**Ser-Ser**

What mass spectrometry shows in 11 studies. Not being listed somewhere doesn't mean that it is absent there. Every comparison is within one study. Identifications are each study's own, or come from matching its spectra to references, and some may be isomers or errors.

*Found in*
fruit (Eriobotrya japonica) | 1 study
liver (Homo sapiens) | 1 study
jejunum lumen (Homo sapiens) | 1 study
feces (Homo sapiens) | 1 study
intestinal lumen (Homo sapiens) | 1 study
stool (Homo sapiens) | 1 study
A549 cells (Homo sapiens) | 1 study
A549 cells (Homo sapiens with Rickettsia parkeri) | 1 study
liver (Mus musculus) | 1 study
lung airways (Mus musculus) | 1 study
cecal contents (Mus musculus) | 1 study
cecal contents (Mus musculus with Eggerthella lenta) | 1 study
large intestine contents (Mus musculus) | 1 study
large intestine contents (Mus musculus with Eggerthella lenta) | 1 study
small intestine contents (Mus musculus) | 1 study
small intestine contents (Mus musculus with Eggerthella lenta) | 1 study
hippocampus (Rattus norvegicus) | 1 study
feces (microbial community with Homo sapiens) | 1 study

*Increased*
feces of infants and young children | age 2 months vs birth | 2.2× (n=40)
feces of infants and young children | age 6 months vs birth | 2.4× (n=40)

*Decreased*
liver of adult mice | intermittent fasting vs ad libitum feeding, in wild-type mice | 3× (n=4)